Title: SCIN (Scinderin), Bos taurus

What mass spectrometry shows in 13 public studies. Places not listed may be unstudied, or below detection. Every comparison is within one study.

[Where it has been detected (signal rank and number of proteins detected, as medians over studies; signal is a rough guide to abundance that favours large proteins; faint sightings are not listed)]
  MDBK cells (Bos taurus with Caprine alphaherpesvirus 1)	#150 of 3100 (1 study)
  MDBK cells	#150 of 3100 (1 study)
  anterior pituitary	#800 of 3800 (1 study)
  kidney	#1100 of 5200 (1 study)
  arcuate nucleus	#1000 of 4300 (1 study)
  submandibular gland	#1000 of 3100 (1 study)
  milk somatic cells	#730 of 1500 (1 study)
  blastocyst	#1000 of 2200 (2 studies, 790 to 1300)
  testis	#1600 of 4400 (1 study)

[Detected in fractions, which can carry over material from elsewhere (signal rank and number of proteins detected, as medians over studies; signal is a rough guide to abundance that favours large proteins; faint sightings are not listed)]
  uterine fluid, extracellular vesicles	#610 of 2100 (1 study)

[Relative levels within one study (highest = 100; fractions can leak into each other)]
  endometrium decellularized extracellular matrix 100, oviduct decellularized extracellular matrix 98, ovarian medulla decellularized extracellular matrix 72, ovarian cortex decellularized extracellular matrix 35

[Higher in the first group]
  small extracellular vesicles isolated by ultracentrifugation from foetal bovine serum | heat inactivation after EV depletion vs no heat inactivation | 1.9× (n=3)
  primary bovine myoblast lines derived from skeletal muscle and expanded in culture | conventional differentiation medium vs undifferentiated myoblasts in myoblast medium | 2.6× (n=2)

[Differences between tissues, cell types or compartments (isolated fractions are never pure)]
  Bos taurus decellularized extracellular matrix | ovarian cortex vs ovarian medulla | 1.8× lower (n=10)